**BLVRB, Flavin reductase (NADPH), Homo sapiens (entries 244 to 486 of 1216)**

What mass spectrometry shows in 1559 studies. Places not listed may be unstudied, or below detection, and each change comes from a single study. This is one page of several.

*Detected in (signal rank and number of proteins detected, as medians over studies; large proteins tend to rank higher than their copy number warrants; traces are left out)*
trigeminal ganglion [#410 of 2300 (1 study)]
ocular surface [#340 of 1600 (1 study)]
SW48 cells [#500 of 3400 (1 study)]
thyroid [#380 of 1900 (3 studies, 160 to 730)]
SCC61 cells [#500 of 3300 (1 study)]
PL45 cells [#430 of 2500 (1 study)]
nasal secretions [#320 of 1400 (1 study)]
medulloblastoma [#770 of 7700 (2 studies, 550 to 980)]
tumor interstitial fluid [#320 of 1400 (2 studies, 280 to 380)]
olfactory bulb [#480 of 3000 (2 studies, 430 to 540)]
LX-2 cells [#750 of 7300 (2 studies, 640 to 860)]
placenta [#350 of 1600 (3 studies, 240 to 810)]
mature scar [#330 of 1400 (1 study)]
occipital artery [#580 of 4200 (1 study)]
A549-ACE2 cells (Homo sapiens with Severe acute respiratory syndrome coronavirus 2) [#670 of 5700 (3 studies, 98 to 720)]
UPMD2 cells [#500 of 3200 (1 study)]
colon cancer cells [#700 of 6100 (1 study)]
EGI-1 cells [#690 of 5800 (1 study)]
articular cartilage [#230 of 630 (3 studies, 180 to 280)]
cervix [#200 of 460 (1 study)]
ovarian tumor [#790 of 7300 (3 studies, 400 to 920)]
meningioma [#300 of 1100 (3 studies, 200 to 540)]
prostate cancer cells [#780 of 7100 (3 studies, 640 to 3300)]
colorectal adenoma [#660 of 5200 (2 studies, 590 to 740)]
NCI-H1975 cells [#680 of 5500 (2 studies, 480 to 890)]
KM12SM cells [#760 of 6700 (1 study)]
exocrine pancreas parenchyma [#460 of 2500 (1 study)]
PC-3 cells [#710 of 5800 (10 studies, middle half 630 to 820)]
kidney cortex [#640 of 4600 (2 studies, 560 to 710)]
gingival fibroblasts (Homo sapiens with Human alphaherpesvirus 1) [#670 of 5200 (1 study)]
semen [#340 of 1300 (2 studies, 200 to 470)]
pancreatic neuroendocrine neoplasm [#780 of 7000 (1 study)]
CD34+ hematopoietic stem/progenitor cells [#790 of 7000 (1 study)]
OE33 cells [#640 of 4600 (2 studies, 610 to 670)]
glomerulus [#400 of 1800 (5 studies, 330 to 450)]
A431 cells [#740 of 6200 (4 studies, 120 to 1700)]
CFPAC-1 cells [#440 of 2200 (2 studies, 310 to 580)]
frontal cortex [#560 of 3500 (6 studies, 280 to 1400)]
oral squamous cell carcinoma [#640 of 4600 (1 study)]
heart left ventricle [#530 of 3100 (5 studies, 400 to 680)]
A549-ACE2 cells [#720 of 5700 (3 studies, 100 to 800)]
JSQ-3 cells [#550 of 3300 (1 study)]
Ramos cells [#640 of 4500 (5 studies, 450 to 1700)]
coronary artery smooth muscle cells [#580 of 3600 (2 studies, 390 to 770)]
substantia nigra [#550 of 3200 (4 studies, 440 to 1300)]
bone marrow leukemic blasts [#450 of 2200 (1 study)]
middle temporal gyrus [#560 of 3200 (1 study)]
H4 neuroglioma cells [#570 of 3500 (1 study)]
epidermis [#460 of 2300 (3 studies, 420 to 530)]
bone marrow plasma cells [#690 of 4900 (2 studies, 430 to 960)]
kidney stone [#200 of 400 (1 study)]
premotor cortex [#600 of 3700 (1 study)]
H292 cells [#400 of 1700 (1 study)]
SK-MEL-147 cells [#890 of 8000 (1 study)]
bronchoalveolar lavage fluid [#430 of 1800 (5 studies, 300 to 1200)]
synovial fluid [#180 of 310 (1 study)]
ovary [#600 of 3600 (2 studies, 420 to 780)]
MKN cells [#470 of 2200 (1 study)]
SUM159PT cells [#750 of 5600 (5 studies, 400 to 2300)]
UPMM2 cells [#550 of 3000 (1 study)]
bone marrow [#620 of 3800 (2 studies, 600 to 650)]
SKM-1 cells [#780 of 6000 (1 study)]
RPMI-8226 cells [#710 of 4900 (3 studies, 390 to 930)]
tonsil [#610 of 3600 (2 studies, 500 to 720)]
cerebellum [#620 of 3700 (5 studies, 380 to 2000)]
Caco-2 cells [#700 of 4500 (7 studies, 190 to 1900)]
anus [#520 of 2600 (1 study)]
HCA2 fibroblasts [#460 of 2000 (1 study)]
colon goblet cells [#860 of 6800 (1 study)]
NCI-H838 cells [#580 of 3100 (1 study)]
SK-HEP-1 cells [#630 of 3600 (1 study)]
AC16 cells [#840 of 6500 (2 studies, 820 to 860)]
SNU-387 cells [#830 of 6300 (2 studies, 490 to 1200)]
peripheral blood mononuclear cells [#810 of 5900 (5 studies, 170 to 2000)]
LNCaP AI cells [#860 of 6700 (1 study)]
leukocytes [#310 of 880 (1 study)]
SeAx cells [#620 of 3500 (1 study)]
urothelial cells [#920 of 7500 (1 study)]
foreskin fibroblasts [#580 of 3000 (3 studies, 580 to 3000)]
LGG275 astrocytoma cells [#780 of 5300 (1 study)]
HGEK-16 gingival keratinocytes (Homo sapiens with Aggregatibacter actinomycetemcomitans) [#620 of 3300 (1 study)]
lens [#320 of 880 (2 studies, 180 to 450)]
sweat [#330 of 920 (2 studies, 320 to 330)]
SK-BR-3 cells [#800 of 5600 (3 studies, 290 to 1700)]
A549 cells (Homo sapiens with Human adenovirus C serotype 5) [#800 of 5600 (1 study)]
urothelial cells (Homo sapiens with BK polyomavirus) [#930 of 7500 (1 study)]
urothelial tumor cells [#660 of 3700 (1 study)]
exocrine pancreas [#820 of 5800 (2 studies, 660 to 990)]
decidua [#470 of 1900 (1 study)]
cultured cancer cells [#990 of 8300 (1 study)]
BT-20 cells [#840 of 6000 (2 studies, 89 to 1600)]
MDA-MB-468 cells [#810 of 5600 (5 studies, 410 to 2000)]
vestibular schwannoma [#250 of 530 (1 study)]
OMM2.5 cells [#630 of 3400 (1 study)]
SK-OV-3 cells [#640 of 3400 (6 studies, 400 to 740)]
liver spheroids [#660 of 3600 (2 studies, 460 to 860)]
retinal pigment epithelium [#930 of 7100 (1 study)]
LS174T cells [#760 of 4700 (2 studies, 720 to 800)]
SaOS-2 cells [#920 of 7000 (1 study)]
H226 cells [#620 of 3100 (1 study)]
MCF7 and T47D cells [#950 of 7400 (1 study)]
LS1034 cells [#980 of 7900 (1 study)]
adrenal gland [#880 of 6300 (3 studies, 140 to 1100)]
IGROV1 cells [#800 of 5200 (1 study)]
heart [#580 of 2800 (5 studies, 300 to 900)]
HFFF2 cells (Homo sapiens with Human betaherpesvirus 5) [#920 of 6800 (1 study)]
sperm [#570 of 2600 (9 studies, middle half 390 to 650)]
medulloblastoma tumor [#1000 of 8300 (1 study)]
Calu-3 cells (Homo sapiens with Severe acute respiratory syndrome coronavirus 2) [#960 of 7400 (4 studies, 220 to 1900)]
sensorimotor cortex [#640 of 3200 (1 study)]
HFF-1 cells [#770 of 4700 (4 studies, 340 to 1200)]
hepatocyte-like cells [#650 of 3300 (1 study)]
enteroids [#900 of 6300 (1 study)]
prostate [#570 of 2500 (4 studies, 210 to 880)]
MV4-11 cells [#910 of 6300 (6 studies, 480 to 2000)]
hippocampus [#730 of 4100 (4 studies, 390 to 930)]
intestine [#550 of 2400 (2 studies, 390 to 720)]
air-liquid interface bronchial epithelial cultures (Homo sapiens with Rhinovirus C) [#500 of 1900 (1 study)]
white matter [#580 of 2600 (5 studies, 380 to 870)]
HMEC-1 cells [#660 of 3300 (1 study)]
THP-1 macrophages [#730 of 4000 (10 studies, middle half 360 to 1500)]
ML-2 cells [#880 of 5800 (1 study)]
skin dermal-epidermal junction [#350 of 920 (1 study)]
OPM-2 cells [#1000 of 8100 (1 study)]
SK-MEL-2 cells [#940 of 6600 (1 study)]
outer annulus fibrosus [#450 of 1500 (1 study)]
DLD-1 cells [#720 of 3800 (9 studies, middle half 640 to 740)]
ovarian carcinoma [#780 of 4400 (1 study)]
786-O cells [#410 of 1200 (2 studies, 50 to 760)]
HepAD38 cells [#780 of 4400 (1 study)]
SGBS preadipocytes [#600 of 2600 (1 study)]
22Rv1 cells [#850 of 5100 (8 studies, middle half 720 to 1300)]
U937 cells [#870 of 5400 (6 studies, 760 to 3000)]
lentoid bodies [#1100 of 8700 (1 study)]
glioblastoma [#700 of 3400 (8 studies, middle half 260 to 1400)]
3D intestinal model [#390 of 1100 (1 study)]
cerebrospinal fluid [#300 of 650 (7 studies, 230 to 460)]
dentate gyrus [#840 of 4900 (1 study)]
duodenum [#440 of 1300 (2 studies, 370 to 520)]
CD8+ T cell clones [#640 of 2800 (1 study)]
ascending colon [#580 of 2300 (1 study)]
peritoneum [#220 of 320 (1 study)]
WM239A cells [#1000 of 7200 (1 study)]
meibomian gland carcinoma cells [#740 of 3800 (1 study)]
Caco-2 cells (Homo sapiens with Severe acute respiratory syndrome coronavirus 2) [#870 of 5100 (4 studies, 680 to 1800)]
stratum corneum [#730 of 3500 (1 study)]
patient-derived tumoroids [#1000 of 6600 (1 study)]
peripheral blood leukemia cells [#920 of 5600 (3 studies, 760 to 960)]
HPNE cells [#870 of 4900 (1 study)]
trophoblast stem cells [#890 of 5200 (2 studies, 690 to 1100)]
HGEK-16 gingival keratinocytes (Homo sapiens with Aggregatibacter aphrophilus with Aggregatibacter actinomycetemcomitans) [#720 of 3300 (1 study)]
cerebral cortex [#920 of 5500 (5 studies, 260 to 1000)]
H1792 cells [#670 of 2900 (1 study)]
low-grade serous ovarian carcinoma cell lines [#930 of 5500 (1 study)]
BJ-5ta cells [#1000 of 6400 (1 study)]
buccal epithelial cells [#270 of 440 (1 study)]
UMRC-2 cells [#620 of 2400 (1 study)]
right atrial appendage [#790 of 3900 (1 study)]
iPSC-derived astrocytes (Homo sapiens with JC polyomavirus) [#1100 of 7600 (1 study)]
tear fluid and conjunctival cells [#420 of 1100 (1 study)]
HGEK-16 gingival keratinocytes [#700 of 3100 (1 study)]
MNT-1 cells [#970 of 5800 (2 studies, 420 to 1500)]
EBC-1 cells [#900 of 5000 (2 studies, 460 to 1300)]
pleura [#960 of 5500 (1 study)]
pancreas [#770 of 3600 (6 studies, 490 to 1400)]
brain capillary [#260 of 390 (1 study)]
esophagus [#680 of 2800 (6 studies, 300 to 980)]
iPSC-derived midbrain dopaminergic neurons [#1100 of 6800 (2 studies, 780 to 1400)]
keratinocytes [#830 of 4100 (6 studies, 440 to 1800)]
RKO cells [#970 of 5600 (8 studies, middle half 800 to 2400)]
HMy2.C1R cells [#1200 of 7700 (1 study)]
HCC827 cells [#880 of 4500 (2 studies, 460 to 1300)]
cervical squamous cell carcinoma cells [#1000 of 6300 (1 study)]
blood serum [#290 of 490 (4 studies, 240 to 740)]
endothelial colony forming cells [#1200 of 8300 (1 study)]
DU145 cells [#1000 of 6200 (2 studies, 550 to 1500)]
epidermal keratinocytes [#670 of 2600 (2 studies, 660 to 680)]
UPMM3 cells [#760 of 3200 (1 study)]
midbrain organoids [#1100 of 6300 (1 study)]
TEX cells [#1100 of 6800 (1 study)]
cerebral thrombus [#310 of 530 (1 study)]
breast milk [#290 of 460 (1 study)]
breast tumor [#770 of 3200 (9 studies, middle half 330 to 800)]
NCI-H1650 cells [#780 of 3300 (1 study)]
HUVEC [#1100 of 6000 (7 studies, 530 to 2000)]
dorsolateral prefrontal cortex [#730 of 2800 (1 study)]
saliva (microbial community with Homo sapiens) [#460 of 1100 (1 study)]
Flp-In T-REx 293 cells [#1200 of 8300 (1 study)]
BEAS-2B cells [#690 of 2500 (3 studies, 590 to 1500)]
HGEK-16 gingival keratinocytes (Homo sapiens with Aggregatibacter aphrophilus) [#790 of 3300 (1 study)]
skeletal muscle myotubes [#800 of 3400 (2 studies, 640 to 960)]
blood neutrophils [#810 of 3500 (10 studies, middle half 440 to 1000)]
pancreatic ductal adenocarcinoma cells [#520 of 1400 (1 study)]
HPAC cells [#680 of 2400 (3 studies, 590 to 1200)]
platelets [#820 of 3500 (5 studies, 390 to 1400)]
cartilage chondrocytes [#770 of 3100 (1 study)]
cytotrophoblast progenitor cells [#750 of 2900 (1 study)]
fibroblastic foci [#620 of 2000 (2 studies, 510 to 740)]
sputum [#600 of 1800 (3 studies, 56 to 1600)]
MFM223 and MDA-MB-231 cells [#1200 of 6900 (1 study)]
prefrontal cortex [#570 of 1600 (3 studies, 440 to 2700)]
synovial fibroblasts [#660 of 2200 (3 studies, 180 to 840)]
tumor-associated macrophages [#960 of 4700 (2 studies, 100 to 1800)]
urothelial tumoroids [#880 of 3800 (1 study)]
AMO-1 cells [#900 of 3900 (2 studies, 780 to 1000)]
Hs 766T cells [#700 of 2400 (2 studies, 540 to 860)]
brain organoids (Homo sapiens with Oropouche virus) [#1000 of 5200 (1 study)]
blood plasma [#330 of 520 (11 studies, middle half 270 to 400)]
ACHN cells [#840 of 3400 (1 study)]
dermal fibroblasts [#1000 of 5300 (10 studies, middle half 740 to 1300)]
adipose tissue mast cells [#790 of 3000 (1 study)]
patient-derived glioblastoma cells [#930 of 4100 (1 study)]
retina [#930 of 4100 (2 studies, 850 to 1000)]
ECRF24 cells [#840 of 3300 (1 study)]
skin fibroblasts [#940 of 4100 (8 studies, middle half 820 to 1100)]
gastric cancer cell lines [#1300 of 7500 (1 study)]
lung microvascular endothelial cells [#990 of 4600 (1 study)]
TT cells [#1300 of 8100 (1 study)]
dental pulp stem cells [#980 of 4400 (1 study)]
PANC-1 and stellate cell co-culture [#700 of 2200 (1 study)]
SK-MEL-239 cells [#1000 of 4700 (1 study)]
SKOV3-IP1 cells [#1200 of 6300 (1 study)]
KGN cells [#950 of 4100 (3 studies, 680 to 1000)]
SW1463 cells [#1400 of 8600 (1 study)]
nasal mucosa [#740 of 2400 (2 studies, 290 to 1200)]
HCT116 cells [#1100 of 5300 (33 studies, middle half 680 to 1500)]
HT-29 cells [#1300 of 7100 (6 studies, 630 to 3800)]
MDA-MB-436 cells [#610 of 1600 (1 study)]
ileal surface epithelium [#490 of 1100 (1 study)]
colon organoids [#880 of 3300 (3 studies, 280 to 1900)]
iPSC-derived midbrain progenitor cells [#1200 of 6700 (1 study)]
lymphoma cell lines [#1500 of 9100 (1 study)]
medulla oblongata [#820 of 2900 (1 study)]
skin mast cells [#820 of 2900 (1 study)]
lung airway cells [#590 of 1500 (1 study)]
Ishikawa cells [#1100 of 5400 (2 studies, 650 to 1600)]
HaCaT cells [#870 of 3200 (8 studies, middle half 710 to 1100)]
HFFF2 cells [#1300 of 6700 (1 study)]
HFF-1 cells (Homo sapiens with Monkeypox virus) [#850 of 3000 (1 study)]
bone marrow mesenchymal progenitor cells [#910 of 3500 (1 study)]
Huh7 xenograft tumor (Homo sapiens with Mus musculus) [#1000 of 4400 (1 study)]
PC-3 and PC-3M cells [#790 of 2600 (1 study)]
valve interstitial cells [#1400 of 7600 (1 study)]